# Sus scrofa Family with sequence similarity 169 member A (FAM169A) [A0A286ZZV7]

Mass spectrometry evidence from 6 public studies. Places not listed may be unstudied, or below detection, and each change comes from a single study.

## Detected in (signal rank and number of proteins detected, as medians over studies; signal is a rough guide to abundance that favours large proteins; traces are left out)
endometrium	rank 930 of 5100 (1 study)
cerebral cortex	rank 2500 of 4600 (1 study)
caudate nucleus	rank 2700 of 5100 (1 study)
pancreatic ductal organoids	rank 3900 of 8300 (1 study)
pancreas	rank 3500 of 6500 (2 studies, 2700 to 4200)
liver	rank 3700 of 5600 (1 study)

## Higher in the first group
born to hyperglycemic mothers vs born to normoglycemic mothers — liver of 3-day-old wild-type piglets — 1.6-fold (n=9)